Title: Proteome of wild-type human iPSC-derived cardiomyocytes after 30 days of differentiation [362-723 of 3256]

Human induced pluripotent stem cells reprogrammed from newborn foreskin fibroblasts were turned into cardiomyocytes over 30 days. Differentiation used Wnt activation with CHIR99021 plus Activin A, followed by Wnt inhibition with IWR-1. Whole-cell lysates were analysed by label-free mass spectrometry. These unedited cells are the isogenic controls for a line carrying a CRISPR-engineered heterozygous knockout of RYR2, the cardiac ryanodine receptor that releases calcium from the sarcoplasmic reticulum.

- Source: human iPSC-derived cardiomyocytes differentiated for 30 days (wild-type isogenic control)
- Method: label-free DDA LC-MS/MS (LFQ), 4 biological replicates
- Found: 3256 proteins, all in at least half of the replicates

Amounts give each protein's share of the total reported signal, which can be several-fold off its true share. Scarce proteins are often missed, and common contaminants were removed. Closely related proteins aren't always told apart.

rank	symbol	protein_id	description	amount (%)	found_in
362	AP2B1	P63010	AP-2 complex subunit beta	0.035	4/4
363	H1-4	P10412	Histone H1.4	0.035	3/4
364	HNRNPF	P52597	Heterogeneous nuclear ribonucleoprotein F	0.035	4/4
365	NOP56	O00567	Nucleolar protein 56	0.035	4/4
366	H2BC21/H2BC3/H2BC17/…	Q16778	Histone H2B type 2-E	0.035	4/4
367	SRSF2	Q01130	Serine/arginine-rich splicing factor 2	0.035	4/4
368	RRBP1	Q9P2E9	Ribosome-binding protein 1	0.035	4/4
369	RAB11B	Q15907	Ras-related protein Rab-11B	0.035	4/4
370	CD99	P14209	CD99 antigen	0.035	4/4
371	SERBP1	Q8NC51	SERPINE1 mRNA-binding protein 1	0.035	4/4
372	NDUFS2	O75306	NADH dehydrogenase [ubiquinone] iron-sulfur protein 2, mitochondrial	0.035	4/4
373	NUMA1	Q14980	Nuclear mitotic apparatus protein 1	0.034	4/4
374	CYB5R1	Q9UHQ9	NADH-cytochrome b5 reductase 1	0.034	4/4
375	YWHAQ	P27348	14-3-3 protein theta	0.034	4/4
376	MARCKS	P29966	Myristoylated alanine-rich C-kinase substrate	0.034	4/4
377	SNRNP70	P08621	U1 small nuclear ribonucleoprotein 70 kDa	0.033	4/4
378	RAB2A	P61019	Ras-related protein Rab-2A	0.033	4/4
379	CHD4	Q14839	Chromodomain-helicase-DNA-binding protein 4	0.033	4/4
380	RPS2	P15880	Small ribosomal subunit protein uS5	0.033	4/4
381	EPRS1	P07814	Bifunctional glutamate/proline--tRNA ligase	0.033	4/4
382	HMGA2	P52926	High mobility group protein HMGI-C	0.033	4/4
383	ERH	P84090	Enhancer of rudimentary homolog	0.033	4/4
384	MLIP	Q5VWP3	Muscular LMNA-interacting protein	0.033	4/4
385	AK2	P54819	Adenylate kinase 2, mitochondrial	0.032	4/4
386	DDOST	P39656	Dolichyl-diphosphooligosaccharide--protein glycosyltransferase 48 kDa subunit	0.032	4/4
387	AKR1B1	P15121	Aldo-keto reductase family 1 member B1	0.032	4/4
388	SDHA	P31040	Succinate dehydrogenase [ubiquinone] flavoprotein subunit, mitochondrial	0.032	4/4
389	SF3A1	Q15459	Splicing factor 3A subunit 1	0.032	4/4
390	ENO3	P13929	Beta-enolase	0.032	4/4
391	ATAD3A	Q9NVI7	ATPase family AAA domain-containing protein 3A	0.032	4/4
392	RPL11	P62913	Large ribosomal subunit protein uL5	0.032	4/4
393	EIF3A	Q14152	Eukaryotic translation initiation factor 3 subunit A	0.032	4/4
394	EIF4A3	P38919	Eukaryotic initiation factor 4A-III	0.032	4/4
395	TJP1	Q07157	Tight junction protein 1	0.032	4/4
396	H1-0	P07305	Histone H1.0	0.032	4/4
397	RPS14	P62263	Small ribosomal subunit protein uS11	0.031	4/4
398	CAPZB	P47756	F-actin-capping protein subunit beta	0.031	4/4
399	CCT7	Q99832	T-complex protein 1 subunit eta	0.031	4/4
400	STOML2	Q9UJZ1	Stomatin-like protein 2, mitochondrial	0.031	4/4
401	GOT1	P17174	Aspartate aminotransferase, cytoplasmic	0.031	4/4
402	EWSR1	Q01844	RNA-binding protein EWS	0.031	4/4
403	TPR	P12270	Nucleoprotein TPR	0.031	4/4
404	ANXA5	P08758	Annexin A5	0.031	4/4
405	NIPSNAP1	Q9BPW8	Protein NipSnap homolog 1	0.031	4/4
406	PCYOX1	Q9UHG3	Prenylcysteine oxidase 1	0.031	4/4
407	TOMM70	O94826	Mitochondrial import receptor subunit TOM70	0.03	4/4
408	TOP2B	Q02880	DNA topoisomerase 2-beta	0.03	4/4
409	ANP32A	P39687	Acidic leucine-rich nuclear phosphoprotein 32 family member A	0.03	4/4
410	FUS	P35637	RNA-binding protein FUS	0.03	4/4
411	CCAR2	Q8N163	Cell cycle and apoptosis regulator protein 2	0.03	4/4
412	ATP5MF	P56134	ATP synthase F(0) complex subunit f, mitochondrial	0.03	4/4
413	RPL10A	P62906	Large ribosomal subunit protein uL1	0.03	4/4
414	THRAP3	Q9Y2W1	Thyroid hormone receptor-associated protein 3	0.03	4/4
415	SEPTIN9	Q9UHD8	Septin-9	0.03	4/4
416	HNRNPAB	Q99729	Heterogeneous nuclear ribonucleoprotein A/B	0.03	4/4
417	GNB1	P62873	Guanine nucleotide-binding protein G(I)/G(S)/G(T) subunit beta-1	0.03	4/4
418	ERP29	P30040	Endoplasmic reticulum resident protein 29	0.03	4/4
419	RPS18	P62269	Small ribosomal subunit protein uS13	0.03	4/4
420	RPS6	P62753	Small ribosomal subunit protein eS6	0.03	4/4
421	NME2/NME2P1	P22392	Nucleoside diphosphate kinase B	0.03	4/4
422	GSN	P06396	Gelsolin	0.03	4/4
423	MACF1	Q9UPN3	Microtubule-actin cross-linking factor 1, isoforms 1/2/3/4/5	0.03	4/4
424	HNRNPUL1	Q9BUJ2	Heterogeneous nuclear ribonucleoprotein U-like protein 1	0.029	4/4
425	YWHAB	P31946	14-3-3 protein beta/alpha	0.029	4/4
426	LRRC59	Q96AG4	Leucine-rich repeat-containing protein 59	0.029	4/4
427	ATP5MK	Q96IX5	ATP synthase F(0) complex subunit k, mitochondrial	0.029	4/4
428	CKMT2	P17540	Creatine kinase S-type, mitochondrial	0.029	4/4
429	UQCRFS1/UQCRFS1P1	P47985	Cytochrome b-c1 complex subunit Rieske, mitochondrial	0.029	4/4
430	CLIC4	Q9Y696	Chloride intracellular channel protein 4	0.029	4/4
431	TRAP1	Q12931	Heat shock protein 75 kDa, mitochondrial	0.029	4/4
432	EFTUD2	Q15029	116 kDa U5 small nuclear ribonucleoprotein component	0.029	4/4
433	RPL27	P61353	Large ribosomal subunit protein eL27	0.029	4/4
434	PRDX4	Q13162	Peroxiredoxin-4	0.029	4/4
435	HADH	Q16836	Hydroxyacyl-coenzyme A dehydrogenase, mitochondrial	0.029	4/4
436	RTCB	Q9Y3I0	RNA-splicing ligase RtcB homolog	0.029	4/4
437	COX5A	P20674	Cytochrome c oxidase subunit 5A, mitochondrial	0.028	4/4
438	RBM14	Q96PK6	RNA-binding protein 14	0.028	4/4
439	UQCRB	P14927	Cytochrome b-c1 complex subunit 7	0.028	4/4
440	PRDX6	P30041	Peroxiredoxin-6	0.028	4/4
441	RPS19	P39019	Small ribosomal subunit protein eS19	0.028	4/4
442	PRKAR1A	P10644	cAMP-dependent protein kinase type I-alpha regulatory subunit	0.028	4/4
443	DDX1	Q92499	ATP-dependent RNA helicase DDX1	0.028	4/4
444	SRRM2	Q9UQ35	Serine/arginine repetitive matrix protein 2	0.028	4/4
445	HDGF	P51858	Hepatoma-derived growth factor	0.028	4/4
446	STIP1	P31948	Stress-induced-phosphoprotein 1	0.028	4/4
447	PSMD2	Q13200	26S proteasome non-ATPase regulatory subunit 2	0.028	4/4
448	PSPC1	Q8WXF1	Paraspeckle component 1	0.027	4/4
449	RPL8	P62917	Large ribosomal subunit protein uL2	0.027	4/4
450	OBSCN	Q5VST9	Obscurin	0.027	4/4
451	MRPL12	P52815	Large ribosomal subunit protein bL12m	0.027	4/4
452	RPS3A	P61247	Small ribosomal subunit protein eS1	0.027	4/4
453	OPA1	O60313	Dynamin-like GTPase OPA1, mitochondrial	0.027	4/4
454	DHX15	O43143	ATP-dependent RNA helicase DHX15	0.027	4/4
455	RPL12	P30050	Large ribosomal subunit protein uL11	0.027	4/4
456	MSN	P26038	Moesin	0.027	4/4
457	ACTN3	Q08043	Alpha-actinin-3	0.027	3/4
458	RAB7A	P51149	Ras-related protein Rab-7a	0.026	4/4
459	FASN	P49327	Fatty acid synthase	0.026	4/4
460	PSMD3	O43242	26S proteasome non-ATPase regulatory subunit 3	0.026	4/4
461	NCAM1	P13591	Neural cell adhesion molecule 1	0.026	4/4
462	FBL	P22087	rRNA 2'-O-methyltransferase fibrillarin	0.026	4/4
463	MXRA7	P84157	Matrix-remodeling-associated protein 7	0.026	4/4
464	TLN2	Q9Y4G6	Talin-2	0.026	4/4
465	PRMT1	Q99873	Protein arginine N-methyltransferase 1	0.026	4/4
466	SNRPD1	P62314	Small nuclear ribonucleoprotein Sm D1	0.026	4/4
467	VAPB	O95292	Vesicle-associated membrane protein-associated protein B/C	0.026	4/4
468	RPS13	P62277	Small ribosomal subunit protein uS15	0.026	4/4
469	NID1	P14543	Nidogen-1	0.026	4/4
470	RPS16	P62249	Small ribosomal subunit protein uS9	0.025	4/4
471	NACA	E9PAV3	Nascent polypeptide-associated complex subunit alpha, muscle-specific form	0.025	4/4
472	TIMM44	O43615	Mitochondrial import inner membrane translocase subunit TIM44	0.025	4/4
473	PSMA5	P28066	Proteasome subunit alpha type-5	0.025	4/4
474	MAP1B	P46821	Microtubule-associated protein 1B	0.025	4/4
475	IARS1	P41252	Isoleucine--tRNA ligase, cytoplasmic	0.025	4/4
476	AK3	Q9UIJ7	GTP:AMP phosphotransferase AK3, mitochondrial	0.025	4/4
477	CYC1	P08574	Cytochrome c1, heme protein, mitochondrial	0.025	4/4
478	FAM162A	Q96A26	Protein FAM162A	0.025	4/4
479	FXR1	P51114	RNA-binding protein FXR1	0.025	4/4
480	SUCLG1	P53597	Succinate--CoA ligase [ADP/GDP-forming] subunit alpha, mitochondrial	0.025	4/4
481	NDUFA4	O00483	Cytochrome c oxidase subunit NDUFA4	0.025	4/4
482	PRPF19	Q9UMS4	Pre-mRNA-processing factor 19	0.025	4/4
483	GNAI2	P04899	Guanine nucleotide-binding protein G(i) subunit alpha-2	0.025	4/4
484	NDUFA9	Q16795	NADH dehydrogenase [ubiquinone] 1 alpha subcomplex subunit 9, mitochondrial	0.025	4/4
485	SARNP	P82979	SAP domain-containing ribonucleoprotein	0.024	4/4
486	LETM1	O95202	Mitochondrial proton/calcium exchanger protein	0.024	4/4
487	PPP1R12A	O14974	Protein phosphatase 1 regulatory subunit 12A	0.024	4/4
488	ITGAV	P06756	Integrin alpha-V	0.024	4/4
489	TP53BP1	Q12888	TP53-binding protein 1	0.024	4/4
490	PSMA7	O14818	Proteasome subunit alpha type-7	0.024	4/4
491	RPL9	P32969	Large ribosomal subunit protein uL6	0.024	4/4
492	APEX1	P27695	DNA repair nuclease/redox regulator APEX1	0.024	4/4
493	ATP5ME	P56385	ATP synthase F(0) complex subunit e, mitochondrial	0.024	4/4
494	NOP58	Q9Y2X3	Nucleolar protein 58	0.024	4/4
495	MYADM	Q96S97	Myeloid-associated differentiation marker	0.024	4/4
496	KRT19	P08727	Keratin, type I cytoskeletal 19	0.024	4/4
497	DARS1	P14868	Aspartate--tRNA ligase, cytoplasmic	0.024	4/4
498	TOMM22	Q9NS69	Mitochondrial import receptor subunit TOM22 homolog	0.024	4/4
499	PGRMC2	O15173	Membrane-associated progesterone receptor component 2	0.024	4/4
500	ADD1	P35611	Alpha-adducin	0.024	4/4
501	ACOT2	P49753	Acyl-coenzyme A thioesterase 2, mitochondrial	0.024	4/4
502	RPL17	P18621	Large ribosomal subunit protein uL22	0.024	4/4
503	BAG3	O95817	BAG family molecular chaperone regulator 3	0.024	4/4
504	SRSF6	Q13247	Serine/arginine-rich splicing factor 6	0.024	4/4
505	COX5B	P10606	Cytochrome c oxidase subunit 5B, mitochondrial	0.023	4/4
506	RBBP4	Q09028	Histone-binding protein RBBP4	0.023	4/4
507	HSPB7	Q9UBY9	Heat shock protein beta-7	0.023	4/4
508	PSMD13	Q9UNM6	26S proteasome non-ATPase regulatory subunit 13	0.023	4/4
509	ALDH4A1	P30038	Delta-1-pyrroline-5-carboxylate dehydrogenase, mitochondrial	0.023	4/4
510	SMYD1	Q8NB12	Histone-lysine N-methyltransferase SMYD1	0.023	4/4
511	NDUFV1	P49821	NADH dehydrogenase [ubiquinone] flavoprotein 1, mitochondrial	0.023	4/4
512	PSMC3	P17980	26S proteasome regulatory subunit 6A	0.023	4/4
513	BCLAF1	Q9NYF8	Bcl-2-associated transcription factor 1	0.023	4/4
514	PA2G4	Q9UQ80	Proliferation-associated protein 2G4	0.023	4/4
515	LMAN2	Q12907	Vesicular integral-membrane protein VIP36	0.023	4/4
516	MYO1C	O00159	Unconventional myosin-Ic	0.023	4/4
517	IDH1	O75874	Isocitrate dehydrogenase [NADP] cytoplasmic	0.023	4/4
518	SNRPD2	P62316	Small nuclear ribonucleoprotein Sm D2	0.023	4/4
519	RPL21	P46778	Large ribosomal subunit protein eL21	0.023	4/4
520	ACTA1	P68133	Actin, alpha skeletal muscle	0.023	4/4
521	RPL22	P35268	Large ribosomal subunit protein eL22	0.023	4/4
522	IGF2BP3	O00425	Insulin-like growth factor 2 mRNA-binding protein 3	0.022	4/4
523	PSMD1	Q99460	26S proteasome non-ATPase regulatory subunit 1	0.022	4/4
524	CYB5B	O43169	Cytochrome b5 type B	0.022	4/4
525	TRA2B	P62995	Transformer-2 protein homolog beta	0.022	4/4
526	TMED10	P49755	Transmembrane emp24 domain-containing protein 10	0.022	4/4
527	ALCAM	Q13740	CD166 antigen	0.022	4/4
528	PSMD11	O00231	26S proteasome non-ATPase regulatory subunit 11	0.022	4/4
529	GNAS	P63092	Guanine nucleotide-binding protein G(s) subunit alpha isoforms short	0.022	4/4
530	BCAP31	P51572	B-cell receptor-associated protein 31	0.022	4/4
531	COX6C	P09669	Cytochrome c oxidase subunit 6C	0.022	4/4
532	COX7A2	P14406	Cytochrome c oxidase subunit 7A2, mitochondrial	0.022	3/4
533	TXNDC5	Q8NBS9	Thioredoxin domain-containing protein 5	0.022	4/4
534	PSMC2	P35998	26S proteasome regulatory subunit 7	0.021	4/4
535	PYGL	P06737	Glycogen phosphorylase, liver form	0.021	4/4
536	RAB10	P61026	Ras-related protein Rab-10	0.021	4/4
537	ANXA3	P12429	Annexin A3	0.021	4/4
538	LAMA1	P25391	Laminin subunit alpha-1	0.021	4/4
539	ARHGAP1	Q07960	Rho GTPase-activating protein 1	0.021	4/4
540	TOMM40	O96008	Mitochondrial import receptor subunit TOM40 homolog	0.021	4/4
541	RPL26	P61254	Large ribosomal subunit protein uL24	0.021	4/4
542	RPS15A	P62244	Small ribosomal subunit protein uS8	0.021	4/4
543	HDAC2	Q92769	Histone deacetylase 2	0.021	4/4
544	PDK1	Q15118	[Pyruvate dehydrogenase (acetyl-transferring)] kinase isozyme 1, mitochondrial	0.021	4/4
545	CAND1	Q86VP6	Cullin-associated NEDD8-dissociated protein 1	0.021	4/4
546	TARDBP	Q13148	TAR DNA-binding protein 43	0.021	4/4
547	RPL23	P62829	Large ribosomal subunit protein uL14	0.021	4/4
548	PSMA6	P60900	Proteasome subunit alpha type-6	0.021	4/4
549	AAAS	Q9NRG9	Aladin	0.021	4/4
550	DDB1	Q16531	DNA damage-binding protein 1	0.021	4/4
551	UGGT1	Q9NYU2	UDP-glucose:glycoprotein glucosyltransferase 1	0.021	4/4
552	ME2	P23368	NAD-dependent malic enzyme, mitochondrial	0.021	4/4
553	GDI2	P50395	Rab GDP dissociation inhibitor beta	0.021	4/4
554	RARS1	P54136	Arginine--tRNA ligase, cytoplasmic	0.021	4/4
555	PCBP2	Q15366	Poly(rC)-binding protein 2	0.021	4/4
556	RPL35A	P18077	Large ribosomal subunit protein eL33	0.02	4/4
557	SPTB	P11277	Spectrin beta chain, erythrocytic	0.02	4/4
558	PLD3	Q8IV08	5'-3' exonuclease PLD3	0.02	4/4
559	RPS11	P62280	Small ribosomal subunit protein uS17	0.02	4/4
560	CAPZA2	P47755	F-actin-capping protein subunit alpha-2	0.02	4/4
561	SLC25A13	Q9UJS0	Electrogenic aspartate/glutamate antiporter SLC25A13, mitochondrial	0.02	4/4
562	PSMC5	P62195	26S proteasome regulatory subunit 8	0.02	4/4
563	PSMC4	P43686	26S proteasome regulatory subunit 6B	0.02	4/4
564	HMGA1	P17096	High mobility group protein HMG-I/HMG-Y	0.02	4/4
565	RPL24	P83731	Large ribosomal subunit protein eL24	0.02	4/4
566	TUBB6	Q9BUF5	Tubulin beta-6 chain	0.02	4/4
567	POPDC1	Q8NE79	Popeye domain-containing protein 1	0.02	4/4
568	PEBP1	P30086	Phosphatidylethanolamine-binding protein 1	0.02	4/4
569	RPL27A	P46776	Large ribosomal subunit protein uL15	0.02	4/4
570	RPL19	P84098	Large ribosomal subunit protein eL19	0.02	4/4
571	SEC22B	O75396	Vesicle-trafficking protein SEC22b	0.02	4/4
572	RPS25	P62851	Small ribosomal subunit protein eS25	0.02	4/4
573	YBX3	P16989	Y-box-binding protein 3	0.02	4/4
574	MAVS	Q7Z434	Mitochondrial antiviral-signaling protein	0.02	4/4
575	PSMC6	P62333	26S proteasome regulatory subunit 10B	0.02	4/4
576	RUVBL1	Q9Y265	RuvB-like 1	0.02	4/4
577	ALDH7A1	P49419	Alpha-aminoadipic semialdehyde dehydrogenase	0.02	4/4
578	RAB1A	P62820	Ras-related protein Rab-1A	0.02	4/4
579	GTF2I	P78347	General transcription factor II-I	0.02	4/4
580	CHCHD3	Q9NX63	MICOS complex subunit MIC19	0.02	4/4
581	RPL13A	P40429	Large ribosomal subunit protein uL13	0.02	4/4
582	TOP1	P11387	DNA topoisomerase 1	0.019	4/4
583	ACTR1A	P61163	Alpha-centractin	0.019	4/4
584	GSTK1	Q9Y2Q3	Glutathione S-transferase kappa 1	0.019	4/4
585	SF1	Q15637	Splicing factor 1	0.019	4/4
586	SLC25A24	Q6NUK1	Mitochondrial adenyl nucleotide antiporter SLC25A24	0.019	4/4
587	PALLD	Q8WX93	Palladin	0.019	4/4
588	PSMC1	P62191	26S proteasome regulatory subunit 4	0.019	4/4
589	CKB	P12277	Creatine kinase B-type	0.019	4/4
590	FKBP3	Q00688	Peptidyl-prolyl cis-trans isomerase FKBP3	0.019	4/4
591	HMGB2	P26583	High mobility group protein B2	0.019	4/4
592	PLOD1	Q02809	Procollagen-lysine,2-oxoglutarate 5-dioxygenase 1	0.019	4/4
593	PHGDH	O43175	D-3-phosphoglycerate dehydrogenase	0.019	4/4
594	SEPTIN11	Q9NVA2	Septin-11	0.019	4/4
595	APMAP	Q9HDC9	Adipocyte plasma membrane-associated protein	0.019	4/4
596	CAPZA1	P52907	F-actin-capping protein subunit alpha-1	0.019	4/4
597	SF3A3	Q12874	Splicing factor 3A subunit 3	0.019	4/4
598	SRRT	Q9BXP5	Serrate RNA effector molecule homolog	0.019	4/4
599	HNRNPH2	P55795	Heterogeneous nuclear ribonucleoprotein H2	0.019	4/4
600	HSDL2	Q6YN16	Hydroxysteroid dehydrogenase-like protein 2	0.019	4/4
601	XPO1	O14980	Exportin-1	0.019	4/4
602	KIF5B	P33176	Kinesin-1 heavy chain	0.019	4/4
603	CDC5L	Q99459	Cell division cycle 5-like protein	0.019	4/4
604	HSD17B4	P51659	Peroxisomal multifunctional enzyme type 2	0.018	4/4
605	SLMAP	Q14BN4	Sarcolemmal membrane-associated protein	0.018	4/4
606	RPS20	P60866	Small ribosomal subunit protein uS10	0.018	4/4
607	RPS26/RPS26P11	P62854	Small ribosomal subunit protein eS26	0.018	4/4
608	SRP14	P37108	Signal recognition particle 14 kDa protein	0.018	4/4
609	DAG1	Q14118	Dystroglycan 1	0.018	4/4
610	JPH2	Q9BR39	Junctophilin-2	0.018	4/4
611	LASP1	Q14847	LIM and SH3 domain protein 1	0.018	4/4
612	LARS1	Q9P2J5	Leucine--tRNA ligase, cytoplasmic	0.018	4/4
613	COPA	P53621	Coatomer subunit alpha	0.018	4/4
614	PPP1CA	P62136	Serine/threonine-protein phosphatase PP1-alpha catalytic subunit	0.018	4/4
615	GARS1	P41250	Glycine--tRNA ligase	0.018	4/4
616	EIF4G1	Q04637	Eukaryotic translation initiation factor 4 gamma 1	0.018	4/4
617	PTMA	P06454	Prothymosin alpha	0.018	4/4
618	DDX3X	O00571	ATP-dependent RNA helicase DDX3X	0.018	4/4
619	ADD3	Q9UEY8	Gamma-adducin	0.018	4/4
620	APOE	P02649	Apolipoprotein E	0.018	4/4
621	EEF1B2	P24534	Elongation factor 1-beta	0.018	4/4
622	EIF3C/EIF3CL	Q99613	Eukaryotic translation initiation factor 3 subunit C	0.018	4/4
623	PMPCA	Q10713	Mitochondrial-processing peptidase subunit alpha	0.018	4/4
624	API5	Q9BZZ5	Apoptosis inhibitor 5	0.018	4/4
625	RPL31	P62899	Large ribosomal subunit protein eL31	0.018	4/4
626	NDUFA10	O95299	NADH dehydrogenase [ubiquinone] 1 alpha subcomplex subunit 10, mitochondrial	0.018	4/4
627	SUCLG2	Q96I99	Succinate--CoA ligase [GDP-forming] subunit beta, mitochondrial	0.018	4/4
628	CBX5	P45973	Chromobox protein homolog 5	0.018	4/4
629	PRKACA	P17612	cAMP-dependent protein kinase catalytic subunit alpha	0.017	4/4
630	BCAT2	O15382	Branched-chain-amino-acid aminotransferase, mitochondrial	0.017	4/4
631	SNRPD3	P62318	Small nuclear ribonucleoprotein Sm D3	0.017	4/4
632	RPL10	P27635	Large ribosomal subunit protein uL16	0.017	4/4
633	LMAN1	P49257	Protein ERGIC-53	0.017	4/4
634	RYR2	Q92736	Ryanodine receptor 2	0.017	4/4
635	RPL28	P46779	Large ribosomal subunit protein eL28	0.017	4/4
636	YWHAH	Q04917	14-3-3 protein eta	0.017	4/4
637	FSCN1	Q16658	Fascin	0.017	4/4
638	RPS17	P08708	Small ribosomal subunit protein eS17	0.017	4/4
639	ANK2	Q01484	Ankyrin-2	0.017	4/4
640	ST13/ST13P5	P50502	Hsc70-interacting protein	0.017	4/4
641	SNTA1	Q13424	Alpha-1-syntrophin	0.017	4/4
642	DEK	P35659	Protein DEK	0.017	4/4
643	ARHGDIA	P52565	Rho GDP-dissociation inhibitor 1	0.017	4/4
644	PFKM	P08237	ATP-dependent 6-phosphofructokinase, muscle type	0.017	4/4
645	NDUFV2	P19404	NADH dehydrogenase [ubiquinone] flavoprotein 2, mitochondrial	0.017	4/4
646	TUBB2A	Q13885	Tubulin beta-2A chain	0.017	4/4
647	TMED9	Q9BVK6	Transmembrane emp24 domain-containing protein 9	0.017	4/4
648	MARCKSL1	P49006	MARCKS-related protein	0.017	4/4
649	TKT	P29401	Transketolase	0.017	4/4
650	IDH3G	P51553	Isocitrate dehydrogenase [NAD] subunit gamma, mitochondrial	0.017	4/4
651	ACTR3	P61158	Actin-related protein 3	0.017	4/4
652	HP1BP3	Q5SSJ5	Heterochromatin protein 1-binding protein 3	0.017	4/4
653	DIABLO	Q9NR28	Diablo IAP-binding mitochondrial protein	0.016	4/4
654	NPEPPS	P55786	Puromycin-sensitive aminopeptidase	0.016	4/4
655	CHTOP	Q9Y3Y2	Chromatin target of PRMT1 protein	0.016	4/4
656	RPL35	P42766	Large ribosomal subunit protein uL29	0.016	4/4
657	SUGP2	Q8IX01	SURP and G-patch domain-containing protein 2	0.016	4/4
658	EMD	P50402	Emerin	0.016	4/4
659	PUF60	Q9UHX1	Poly(U)-binding-splicing factor PUF60	0.016	4/4
660	MYO18B	Q8IUG5	Unconventional myosin-XVIIIb	0.016	4/4
661	MLEC	Q14165	Malectin	0.016	4/4
662	MYH7B	A7E2Y1	Myosin-7B	0.016	4/4
663	ADH5	P11766	Alcohol dehydrogenase class-3	0.016	4/4
664	VAT1	Q99536	Synaptic vesicle membrane protein VAT-1 homolog	0.016	4/4
665	PSMB1	P20618	Proteasome subunit beta type-1	0.016	4/4
666	AP2A2	O94973	AP-2 complex subunit alpha-2	0.016	4/4
667	RMDN1	Q96DB5	Regulator of microtubule dynamics protein 1	0.016	4/4
668	PSMA1	P25786	Proteasome subunit alpha type-1	0.016	4/4
669	PLIN3	O60664	Perilipin-3	0.016	4/4
670	PGM1	P36871	Phosphoglucomutase-1	0.016	4/4
671	CBX3	Q13185	Chromobox protein homolog 3	0.016	4/4
672	GPC1	P35052	Glypican-1	0.016	4/4
673	COL3A1	P02461	Collagen alpha-1(III) chain	0.016	4/4
674	PSMB4	P28070	Proteasome subunit beta type-4	0.016	4/4
675	ACTR2	P61160	Actin-related protein 2	0.016	4/4
676	TRMT10C	Q7L0Y3	tRNA methyltransferase 10 homolog C	0.016	4/4
677	EEA1	Q15075	Early endosome antigen 1	0.015	4/4
678	RPS23	P62266	Small ribosomal subunit protein uS12	0.015	4/4
679	QARS1	P47897	Glutamine--tRNA ligase	0.015	4/4
680	MCM3	P25205	DNA replication licensing factor MCM3	0.015	4/4
681	RBM4	Q9BWF3	RNA-binding protein 4	0.015	4/4
682	GLS	O94925	Glutaminase kidney isoform, mitochondrial	0.015	4/4
683	NDUFA13	Q9P0J0	NADH dehydrogenase [ubiquinone] 1 alpha subcomplex subunit 13	0.015	4/4
684	NDUFA8	P51970	NADH dehydrogenase [ubiquinone] 1 alpha subcomplex subunit 8	0.015	4/4
685	AASS	Q9UDR5	Alpha-aminoadipic semialdehyde synthase, mitochondrial	0.015	4/4
686	P4HA1	P13674	Prolyl 4-hydroxylase subunit alpha-1	0.015	4/4
687	S100A10	P60903	Protein S100-A10	0.015	4/4
688	COPB1	P53618	Coatomer subunit beta	0.015	4/4
689	RPL14	P50914	Large ribosomal subunit protein eL14	0.015	4/4
690	NSDHL	Q15738	Sterol-4-alpha-carboxylate 3-dehydrogenase, decarboxylating	0.015	4/4
691	SUPT16H	Q9Y5B9	FACT complex subunit SPT16	0.015	4/4
692	FKBP10	Q96AY3	Peptidyl-prolyl cis-trans isomerase FKBP10	0.015	4/4
693	EIF2S1	P05198	Eukaryotic translation initiation factor 2 subunit 1	0.015	4/4
694	NDUFB10	O96000	NADH dehydrogenase [ubiquinone] 1 beta subcomplex subunit 10	0.015	4/4
695	PMPCB	O75439	Mitochondrial-processing peptidase subunit beta	0.015	4/4
696	CKM	P06732	Creatine kinase M-type	0.015	4/4
697	PGRMC1	O00264	Membrane-associated progesterone receptor component 1	0.015	4/4
698	SAMM50	Q9Y512	Sorting and assembly machinery component 50 homolog	0.015	4/4
699	CTNNA3	Q9UI47	Catenin alpha-3	0.015	4/4
700	DCTN2	Q13561	Dynactin subunit 2	0.015	4/4
701	LRRC47	Q8N1G4	Leucine-rich repeat-containing protein 47	0.015	4/4
702	PSAP	P07602	Prosaposin	0.015	4/4
703	ERLIN2	O94905	Erlin-2	0.015	4/4
704	MRPS31	Q92665	Small ribosomal subunit protein mS31	0.015	4/4
705	AGK	Q53H12	Acylglycerol kinase, mitochondrial	0.014	4/4
706	RAD23B	P54727	UV excision repair protein RAD23 homolog B	0.014	4/4
707	RUVBL2	Q9Y230	RuvB-like 2	0.014	4/4
708	PSMA3	P25788	Proteasome subunit alpha type-3	0.014	4/4
709	RPS10/RPS10P5	P46783	Small ribosomal subunit protein eS10	0.014	4/4
710	PSMB2	P49721	Proteasome subunit beta type-2	0.014	4/4
711	CPT2	P23786	Carnitine O-palmitoyltransferase 2, mitochondrial	0.014	4/4
712	TNPO1	Q92973	Transportin-1	0.014	4/4
713	RPS27L	Q71UM5	Ribosomal protein eS27-like	0.014	4/4
714	HDLBP	Q00341	Vigilin	0.014	4/4
715	RSL1D1	O76021	Ribosomal L1 domain-containing protein 1	0.014	4/4
716	ATP5F1D	P30049	ATP synthase F(1) complex subunit delta, mitochondrial	0.014	4/4
717	CISD1	Q9NZ45	CDGSH iron-sulfur domain-containing protein 1	0.014	4/4
718	UQCRQ	O14949	Cytochrome b-c1 complex subunit 8	0.014	4/4
719	TPD52L2	O43399	Tumor protein D54	0.014	4/4
720	RAP1A	P62834	Ras-related protein Rap-1A	0.014	4/4
721	OCIAD1	Q9NX40	OCIA domain-containing protein 1	0.014	4/4
722	SCARB2	Q14108	Lysosome membrane protein 2	0.014	4/4
723	ZYX	Q15942	Zyxin	0.014	4/4